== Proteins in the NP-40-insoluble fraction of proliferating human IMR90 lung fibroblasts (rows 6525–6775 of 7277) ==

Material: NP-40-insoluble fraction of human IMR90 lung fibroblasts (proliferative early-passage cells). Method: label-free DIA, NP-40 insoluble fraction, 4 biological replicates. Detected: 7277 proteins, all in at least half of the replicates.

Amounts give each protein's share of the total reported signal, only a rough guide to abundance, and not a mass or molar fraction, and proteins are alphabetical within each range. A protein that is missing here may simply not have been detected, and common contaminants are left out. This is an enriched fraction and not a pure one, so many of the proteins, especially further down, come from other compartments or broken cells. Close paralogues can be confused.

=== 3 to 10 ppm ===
gene	protein_id	protein_name	usual_location
AASS	Q9UDR5	Alpha-aminoadipic semialdehyde synthase, mitochondrial	mitochondrion
ABCA2	Q9BZC7	ATP-binding cassette sub-family A member 2	endosome membrane and lysosome
ABCD4	O14678	Lysosomal cobalamin transporter ABCD4	endoplasmic reticulum and lysosome
ABL2	P42684	Tyrosine-protein kinase ABL2	cytoplasm and cytoskeleton
ACADS	P16219	Short-chain specific acyl-CoA dehydrogenase, mitochondrial	mitochondrion
ACTB	A0A2R8YFE2	Actin beta	
ADAMTS12	P58397	A disintegrin and metalloproteinase with thrombospondin motifs 12	secreted and extracellular space
ADCY7	P51828	Adenylate cyclase type 7	membrane
ADGRA2	Q96PE1	Adhesion G protein-coupled receptor A2	cell membrane and cell projection
ADGRA3	Q8IWK6	Adhesion G protein-coupled receptor A3	membrane
ADNP2	Q6IQ32	Activity-dependent neuroprotector homeobox protein 2	nucleus
AFF4	Q9UHB7	AF4/FMR2 family member 4	nucleus and chromosome
AKIP1	Q9NQ31	A-kinase-interacting protein 1	nucleus
ALAS1	P13196	5-aminolevulinate synthase, non-specific, mitochondrial	mitochondrion
ALG9	Q9H6U8	Alpha-1,2-mannosyltransferase ALG9	endoplasmic reticulum
AMZ2	Q86W34	Archaemetzincin-2	
APC	P25054	Adenomatous polyposis coli protein	cell junction and adherens junction
ARB2A	Q8WUF8	Cotranscriptional regulator ARB2A	nucleus and cytoplasm
ARFIP2	P53365	Arfaptin-2	Golgi
ARHGEF18	Q6ZSZ5	Rho guanine nucleotide exchange factor 18	cytoplasm and cytoskeleton
ARMT1	Q9H993	Damage-control phosphatase ARMT1	
ASL	P04424	Argininosuccinate lyase	
ASNSD1	Q9NWL6	Asparagine synthetase domain-containing protein 1	
ATG4A	Q8WYN0	Cysteine protease ATG4A	cytoplasm
ATP10A	O60312	Phospholipid-transporting ATPase VA	cell membrane and endoplasmic reticulum
ATP11B	Q9Y2G3	Phospholipid-transporting ATPase IF	recycling endosome membrane and early endosome
ATXN7	O15265	Ataxin-7	nucleus and nucleolus
BAG5	Q9UL15	BAG family molecular chaperone regulator 5	
BARD1	Q99728	BRCA1-associated RING domain protein 1	nucleus
BAZ2B	Q9UIF8	Bromodomain adjacent to zinc finger domain protein 2B	nucleus
BICRA	Q9NZM4	BRD4-interacting chromatin-remodeling complex-associated protein	nucleus
BRAP	Q7Z569	BRCA1-associated protein	cytoplasm
C7orf25	Q9BPX7	UPF0415 protein C7orf25	
CARD10	Q9BWT7	Caspase recruitment domain-containing protein 10	cytoplasm
CARD6	Q9BX69	Caspase recruitment domain-containing protein 6	
CARMIL1	Q5VZK9	F-actin-uncapping protein LRRC16A	cytoplasm and cytoskeleton
CAST	P20810	Calpastatin	
CASTOR2	A6NHX0	Cytosolic arginine sensor for mTORC1 subunit 2	cytoplasm and cytosol
CCDC92	Q53HC0	Coiled-coil domain-containing protein 92	cytoplasm and cytoskeleton
CCNK	O75909	Cyclin-K	nucleus
CCNT2	O60583	Cyclin-T2	cytoplasm and perinuclear region
CDC42EP2	O14613	Cdc42 effector protein 2	endomembrane system and cytoplasm
CDK13	Q14004	Cyclin-dependent kinase 13	nucleus
CEP135	Q66GS9	Centrosomal protein of 135 kDa	cytoplasm and cytoskeleton
CEP170B	Q9Y4F5	Centrosomal protein of 170 kDa protein B	cytoplasm and cytoskeleton
CKAP2L	Q8IYA6	Cytoskeleton-associated protein 2-like	cytoplasm and cytoskeleton
CLASRP	Q8N2M8	CLK4-associating serine/arginine rich protein	nucleus
CLIC3	O95833	Chloride intracellular channel protein 3	nucleus and membrane
CNNM2	Q9H8M5	Metal transporter CNNM2	cell membrane
CNTLN	Q9NXG0	Centlein	cytoplasm and cytoskeleton
CPEB2	Q7Z5Q1	Cytoplasmic polyadenylation element-binding protein 2	cytoplasm
CRBN	Q96SW2	Protein cereblon	cytoplasm and nucleus
CROT	Q9UKG9	Peroxisomal carnitine O-octanoyltransferase	peroxisome
CRTC3	Q6UUV7	CREB-regulated transcription coactivator 3	nucleus and cytoplasm
CYP2S1	Q96SQ9	Cytochrome P450 2S1	endoplasmic reticulum and microsome membrane
DBR1	Q9UK59	Lariat debranching enzyme	nucleus
DCP2	Q8IU60	m7GpppN-mRNA hydrolase	cytoplasm and p-body
DDX60L	Q5H9U9	Probable ATP-dependent RNA helicase DDX60-like	
DEPDC7	Q96QD5	DEP domain-containing protein 7	
DGKZ	Q13574	Diacylglycerol kinase zeta	nucleus and cytoplasm
DIS3L	Q8TF46	DIS3-like exonuclease 1	cytoplasm
DMXL1	Q9Y485	DmX-like protein 1	
DNMT3A	Q9Y6K1	DNA (cytosine-5)-methyltransferase 3A	nucleus and chromosome
DOP1A	Q5JWR5	Protein DOP1A	Golgi
DYNC2LI1	Q8TCX1	Cytoplasmic dynein 2 light intermediate chain 1	Golgi and cytoplasm
E4F1	Q66K89	Transcription factor E4F1	nucleus and nucleoplasm
EHBP1	Q8NDI1	EH domain-binding protein 1	cytoplasm and membrane
ELL	P55199	RNA polymerase II elongation factor ELL	nucleus and cajal body
ESS2	Q96DF8	Splicing factor ESS-2 homolog	nucleus
ETNK1	Q9HBU6	Ethanolamine kinase 1	cytoplasm
ETV3	P41162	ETS translocation variant 3	nucleus
FAAP100	Q0VG06	Fanconi anemia core complex-associated protein 100	nucleus
FAT4	Q6V0I7	Protocadherin Fat 4	membrane
FBXL6	Q8N531	F-box/LRR-repeat protein 6	
FBXO4	Q9UKT5	F-box only protein 4	cytoplasm
FERMT1	Q9BQL6	Fermitin family homolog 1	cytoplasm and cytoskeleton
FLT1	P17948	Vascular endothelial growth factor receptor 1	cell membrane and endosome
FRA10AC1	Q70Z53	Protein FRA10AC1	nucleus
FTO	Q9C0B1	Alpha-ketoglutarate-dependent dioxygenase FTO	nucleus and cytoplasm
FUT4	P22083	Alpha-(1,3)-fucosyltransferase 4	Golgi
GAB1	Q13480	GRB2-associated-binding protein 1	
GALNT3	Q14435	Polypeptide N-acetylgalactosaminyltransferase 3	Golgi
GCC2	Q8IWJ2	GRIP and coiled-coil domain-containing protein 2	cytoplasm and Golgi
GPATCH8	Q9UKJ3	G patch domain-containing protein 8	
GPHN	Q9NQX3	Gephyrin	postsynaptic cell membrane and cell membrane
GTF2E1	P29083	General transcription factor IIE subunit 1	nucleus
HACD4	Q5VWC8	Very-long-chain (3R)-3-hydroxyacyl-CoA dehydratase 4	endoplasmic reticulum
HERPUD1	Q15011	Homocysteine-responsive endoplasmic reticulum-resident ubiquitin-like domain member 1 protein	endoplasmic reticulum
HFE	Q30201	Hereditary hemochromatosis protein	cell membrane
HMGN1	P05114	Non-histone chromosomal protein HMG-14	nucleus and cytoplasm
ING4	Q9UNL4	Inhibitor of growth protein 4	nucleus
INHBA	P08476	Inhibin beta A chain	secreted
INPP5B	P32019	Type II inositol 1,4,5-trisphosphate 5-phosphatase	cytoplasm and cytosol
INSR	P06213	Insulin receptor	cell membrane and late endosome
ITPR2	Q14571	Inositol 1,4,5-trisphosphate-gated calcium channel ITPR2	endoplasmic reticulum and cytoplasmic vesicle
JRKL	Q9Y4A0	Jerky protein homolog-like	nucleus
KANSL1	Q7Z3B3	KAT8 regulatory NSL complex subunit 1	nucleus and chromosome
KAT2B	Q92831	Histone acetyltransferase KAT2B	nucleus and cytoplasm
KCTD12	Q96CX2	BTB/POZ domain-containing protein KCTD12	presynaptic cell membrane and postsynaptic cell membrane
KCTD15	Q96SI1	BTB/POZ domain-containing protein KCTD15	nucleus
KDM5A	P29375	Lysine-specific demethylase 5A	nucleus and nucleolus
KIAA0319L	Q8IZA0	Dyslexia-associated protein KIAA0319-like protein	cytoplasmic granule membrane and Golgi
KIAA0586	Q9BVV6	Protein TALPID3	cytoplasm and cytoskeleton
KIAA0753	Q2KHM9	Protein moonraker	cytoplasm and cytoskeleton
KIF13A	Q9H1H9	Kinesin-like protein KIF13A	cytoplasm and cytoskeleton
LAMA1	P25391	Laminin subunit alpha-1	secreted and extracellular space
LIN54	Q6MZP7	Protein lin-54 homolog	nucleus
LRIF1	Q5T3J3	Ligand-dependent nuclear receptor-interacting factor 1	chromosome and nucleus
LRP11	Q86VZ4	Low-density lipoprotein receptor-related protein 11	membrane
LZIC	Q8WZA0	Protein LZIC	
MALSU1	Q96EH3	Mitochondrial assembly of ribosomal large subunit protein 1	mitochondrion
MAP2K6	P52564	Dual specificity mitogen-activated protein kinase kinase 6	nucleus and cytoplasm
MAST2	Q6P0Q8	Microtubule-associated serine/threonine-protein kinase 2	cytoplasm and cytoskeleton
MCFD2	Q8NI22	Multiple coagulation factor deficiency protein 2	endoplasmic reticulum and Golgi
MCOLN1	Q9GZU1	Mucolipin-1	late endosome membrane and lysosome
MCRS1	Q96EZ8	Microspherule protein 1	nucleus and nucleolus
MCUR1	Q96AQ8	Mitochondrial calcium uniporter regulator 1	mitochondrion
MDFIC	Q9P1T7	MyoD family inhibitor domain-containing protein	nucleus and nucleolus
MEF2D	Q14814	Myocyte-specific enhancer factor 2D	nucleus
METTL26	Q96S19	Methyltransferase-like 26	
MEX3C	Q5U5Q3	RNA-binding E3 ubiquitin-protein ligase MEX3C	cytoplasm and nucleus
MGA	Q8IWI9	MAX gene-associated protein	nucleus
MGME1	Q9BQP7	Mitochondrial genome maintenance exonuclease 1	mitochondrion
MMACHC	Q9Y4U1	Cyanocobalamin reductase / alkylcobalamin dealkylase	cytoplasm and cytosol
MMP1	P03956	Interstitial collagenase	secreted and extracellular space
MNAT1	P51948	CDK-activating kinase assembly factor MAT1	nucleus
MRAS	O14807	Ras-related protein M-Ras	cell membrane
MSL1	Q68DK7	Male-specific lethal 1 homolog	nucleus and nucleoplasm
MTHFR	P42898	Methylenetetrahydrofolate reductase (NADPH)	
NADK2	Q4G0N4	NAD kinase 2, mitochondrial	mitochondrion
NAV3	Q8IVL0	Neuron navigator 3	nucleus
NBEAL2	Q6ZNJ1	Neurobeachin-like protein 2	endoplasmic reticulum
NCBP2AS2	Q69YL0	Protein NCBP2AS2	
NCOA6	Q14686	Nuclear receptor coactivator 6	nucleus
NDE1	Q9NXR1	Nuclear distribution protein nudE homolog 1	cytoplasm and cytoskeleton
NDUFAF2	Q8N183	NADH dehydrogenase [ubiquinone] 1 alpha subcomplex assembly factor 2	mitochondrion
NFAT5	O94916	Nuclear factor of activated T-cells 5	nucleus and cytoplasm
NFKBIE	O00221	NF-kappa-B inhibitor epsilon	cytoplasm
NHSL3	Q9P206	NHS-like protein 3	
NOMO1	Q15155	BOS complex subunit NOMO1	endoplasmic reticulum
NR1H2	P55055	Oxysterols receptor LXR-beta	nucleus
NSD1	Q96L73	Histone-lysine N-methyltransferase, H3 lysine-36 specific	nucleus and chromosome
NUDT5	Q9UKK9	ADP-sugar pyrophosphatase	nucleus
OGFOD1	Q8N543	Prolyl 3-hydroxylase OGFOD1	cytoplasm and nucleus
OLFML2A	Q68BL7	Olfactomedin-like protein 2A	secreted
PCGF5	Q86SE9	Polycomb group RING finger protein 5	nucleus and nucleoplasm
PDE1C	Q14123	Dual specificity calcium/calmodulin-dependent 3',5'-cyclic nucleotide phosphodiesterase 1C	lysosome
PDE4B	Q07343	3',5'-cyclic-AMP phosphodiesterase 4B	cytoplasm and cell membrane
PEAR1	Q5VY43	Platelet endothelial aggregation receptor 1	cell membrane and cell projection
PGAP6	Q9HCN3	Post-GPI attachment to proteins factor 6	cell membrane and lysosome
PIN4	Q9Y237	Peptidyl-prolyl cis-trans isomerase NIMA-interacting 4	nucleus and nucleolus
PIP4K2B	P78356	Phosphatidylinositol 5-phosphate 4-kinase type-2 beta	endoplasmic reticulum and cell membrane
PKN3	Q6P5Z2	Serine/threonine-protein kinase N3	nucleus and cytoplasm
PLA2G4A	P47712	Cytosolic phospholipase A2	cytoplasm and Golgi
PLEKHF1	Q96S99	Pleckstrin homology domain-containing family F member 1	nucleus and cytoplasm
PNMA1	Q8ND90	Paraneoplastic antigen Ma1	nucleus and nucleolus
POGLUT3	Q7Z4H8	Protein O-glucosyltransferase 3	endoplasmic reticulum
POLR3K	Q9Y2Y1	DNA-directed RNA polymerase III subunit RPC10	nucleus
PPP1R15B	Q5SWA1	Protein phosphatase 1 regulatory subunit 15B	
PQBP1	O60828	Polyglutamine-binding protein 1	nucleus and cytoplasmic granule
PRICKLE2	Q7Z3G6	Prickle-like protein 2	nucleus
PRKD3	O94806	Serine/threonine-protein kinase D3	cytoplasm and membrane
PSRC1	Q6PGN9	Proline/serine-rich coiled-coil protein 1	cytoplasm and cytoskeleton
RABEP1	Q15276	Rab GTPase-binding effector protein 1	cytoplasm and early endosome
RAD51B	O15315	DNA repair protein RAD51 homolog 2	nucleus
RAD54B	Q9Y620	DNA repair and recombination protein RAD54B	nucleus
RALGAPA2	Q2PPJ7	Ral GTPase-activating protein subunit alpha-2	cytoplasm
RANBP17	Q9H2T7	Ran-binding protein 17	cytoplasm and nucleus
RANBP3	Q9H6Z4	Ran-binding protein 3	cytoplasm and nucleus
REL	Q04864	Proto-oncogene c-Rel	nucleus
RHOQ	P17081	Rho-related GTP-binding protein RhoQ	cytoplasm and cell membrane
RLF	Q13129	Zinc finger protein Rlf	nucleus
RLIM	Q9NVW2	E3 ubiquitin-protein ligase RLIM	nucleus
RNF169	Q8NCN4	E3 ubiquitin-protein ligase RNF169	chromosome and nucleus
RSBN1	Q5VWQ0	Lysine-specific demethylase 9	nucleus
RWDD1	Q9H446	RWD domain-containing protein 1	
S1PR3	Q99500	Sphingosine 1-phosphate receptor 3	cell membrane
SCAPER	Q9BY12	S phase cyclin A-associated protein in the endoplasmic reticulum	endoplasmic reticulum and nucleus
SH3KBP1	Q96B97	SH3 domain-containing kinase-binding protein 1	cytoplasm and cytoskeleton
SHROOM3	Q8TF72	Protein Shroom3	cell junction and adherens junction
SIX4	Q9UIU6	Homeobox protein SIX4	nucleus and cytoplasm
SLC25A15	Q9Y619	Mitochondrial ornithine transporter 1	mitochondrion
SLC31A1	O15431	High affinity copper uptake protein 1	cell membrane and early endosome membrane
SLC38A10	Q9HBR0	Solute carrier family 38 member 10	membrane
SLC39A13	Q96H72	Zinc transporter ZIP13	Golgi and cytoplasmic vesicle membrane
SLCO3A1	Q9UIG8	Solute carrier organic anion transporter family member 3A1	basolateral cell membrane and apical cell membrane
SLX4	Q8IY92	Structure-specific endonuclease subunit SLX4	nucleus
SMUG1	Q53HV7	Single-strand selective monofunctional uracil DNA glycosylase	nucleus
SNRNP35	Q16560	U11/U12 small nuclear ribonucleoprotein 35 kDa protein	nucleus
SNX21	Q969T3	Sorting nexin-21	cytoplasmic vesicle membrane and early endosome membrane
SOCS6	O14544	Suppressor of cytokine signaling 6	
SPEG	Q15772	Striated muscle preferentially expressed protein kinase	nucleus
SPIN1	Q9Y657	Spindlin-1	nucleus and nucleolus
STARD7	Q9NQZ5	StAR-related lipid transfer protein 7, mitochondrial	mitochondrion
STX1B	P61266	Syntaxin-1B	membrane and nucleus
STYX	Q8WUJ0	Serine/threonine/tyrosine-interacting protein	nucleus and cytoplasm
SUCO	Q9UBS9	SUN domain-containing ossification factor	rough endoplasmic reticulum membrane
SUMF2	Q8NBJ7	Inactive C-alpha-formylglycine-generating enzyme 2	endoplasmic reticulum
TADA2B	Q86TJ2	Transcriptional adapter 2-beta	nucleus
TAF4	O00268	Transcription initiation factor TFIID subunit 4	nucleus
TBC1D25	Q3MII6	TBC1 domain family member 25	cytoplasm and cytoplasmic vesicle
TBCEL	Q5QJ74	Tubulin-specific chaperone cofactor E-like protein	cytoplasm and cytoskeleton
TCF20	Q9UGU0	Transcription factor 20	nucleus
TCTN3	Q6NUS6	Tectonic-3	membrane
TEDC1	Q86SX3	Tubulin epsilon and delta complex protein 1	cell projection and cilium
TFPT	P0C1Z6	TCF3 fusion partner	nucleus
THAP4	Q8WY91	Peroxynitrite isomerase THAP4	cytoplasm and nucleus
TJAP1	Q5JTD0	Tight junction-associated protein 1	Golgi and cell junction
TMEM132A	Q24JP5	Transmembrane protein 132A	Golgi and endoplasmic reticulum
TMEM53	Q6P2H8	Transmembrane protein 53	nucleus
TMEM68	Q96MH6	DGAT1/2-independent enzyme synthesizing storage lipids	endoplasmic reticulum
TNFRSF19	Q9NS68	Tumor necrosis factor receptor superfamily member 19	membrane
TNFRSF21	O75509	Tumor necrosis factor receptor superfamily member 21	cell membrane
TNKS	O95271	Poly [ADP-ribose] polymerase tankyrase-1	cytoplasm and Golgi
TNRC6B	Q9UPQ9	Trinucleotide repeat-containing gene 6B protein	cytoplasm and p-body
TRAF3	Q13114	TNF receptor-associated factor 3	cytoplasm and endosome
TRMU	O75648	Mitochondrial tRNA-specific 2-thiouridylase 1	mitochondrion
TRO	Q12816	Trophinin	
TRPS1	Q9UHF7	Zinc finger transcription factor Trps1	nucleus
TSHZ3	Q63HK5	Teashirt homolog 3	nucleus and cell projection
TTC1	Q99614	Tetratricopeptide repeat protein 1	
TTC21B	Q7Z4L5	Tetratricopeptide repeat protein 21B	cytoplasm and cytoskeleton
TTC39B	Q5VTQ0	Tetratricopeptide repeat protein 39B	
TWNK	Q96RR1	Twinkle mtDNA helicase	mitochondrion
TXNRD2	Q9NNW7	Thioredoxin reductase 2, mitochondrial	mitochondrion
TYSND1	Q2T9J0	Peroxisomal leader peptide-processing protease	peroxisome
UBAC1	Q9BSL1	Ubiquitin-associated domain-containing protein 1	cytoplasm
UBN1	Q9NPG3	Ubinuclein-1	nucleus and nucleoplasm
UIMC1	Q96RL1	BRCA1-A complex subunit RAP80	nucleus
USP35	Q9P2H5	Ubiquitin carboxyl-terminal hydrolase 35	cytoplasm and mitochondrion
USP38	Q8NB14	Ubiquitin carboxyl-terminal hydrolase 38	cytoplasm and nucleus
USP53	Q70EK8	Ubiquitin carboxyl-terminal hydrolase 53	cell junction and tight junction
VAMP2	P63027	Vesicle-associated membrane protein 2	cytoplasmic vesicle and secretory vesicle
VEPH1	Q14D04	Ventricular zone-expressed PH domain-containing protein homolog 1	cell membrane
WDR19	Q8NEZ3	WD repeat-containing protein 19	cell projection and cilium
WWC3	Q9ULE0	Protein WWC3	cytoplasm and cytosol
YJU2	Q9BW85	Splicing factor YJU2	nucleus
ZBTB40	Q9NUA8	Zinc finger and BTB domain-containing protein 40	nucleus
ZCCHC17	A0A0D9SEW3	Zinc finger CCHC domain-containing protein 17	
ZCCHC24	Q8N2G6	Zinc finger CCHC domain-containing protein 24	
ZCRB1	Q8TBF4	Zinc finger CCHC-type and RNA-binding motif-containing protein 1	nucleus and nucleoplasm
ZFPM1	Q8IX07	Zinc finger protein ZFPM1	nucleus
ZMIZ2	Q8NF64	Zinc finger MIZ domain-containing protein 2	nucleus
ZNF217	O75362	Zinc finger protein 217	nucleus
ZNF407	Q9C0G0	Zinc finger protein 407	nucleus
ZNF460	Q14592	Zinc finger protein 460	nucleus
ZNF521	Q96K83	Zinc finger protein 521	nucleus
ZNF532	Q9HCE3	Zinc finger protein 532	nucleus
ZNF667	Q5HYK9	Zinc finger protein 667	nucleus
ZNF787	Q6DD87	Zinc finger protein 787	nucleus
ZNF865	P0CJ78	Zinc finger protein 865	nucleus